Toxoplasma gondii TGGT1_313380 – Uncharacterized protein

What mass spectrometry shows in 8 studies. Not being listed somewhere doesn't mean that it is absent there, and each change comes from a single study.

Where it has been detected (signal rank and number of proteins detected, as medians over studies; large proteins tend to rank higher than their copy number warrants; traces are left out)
* tachyzoites  rank 200 of 4400 (3 studies, 160 to 220)
* cultured cells  rank 200 of 2600 (1 study)

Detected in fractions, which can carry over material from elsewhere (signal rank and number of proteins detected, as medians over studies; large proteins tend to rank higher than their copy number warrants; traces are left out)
* tachyzoites, cytoskeleton  rank 10 of 980 (1 study)

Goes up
* Toxoplasma gondii infection vs uninfected — cultured human cells — quantified only in infected (n=6)

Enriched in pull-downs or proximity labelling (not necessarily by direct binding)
* FRM1-TurboID biotinylation vs parental strain without TurboID — streptavidin pull-downs from Toxoplasma gondii RH tachyzoites grown in human fibroblasts — quantified only in FRM1-TurboID (n=3)
* TgTEP-TurboID vs wild type, 30 min biotin — streptavidin pull-downs of biotinylated proteins from Toxoplasma gondii RH tachyzoites — 11x (n=3)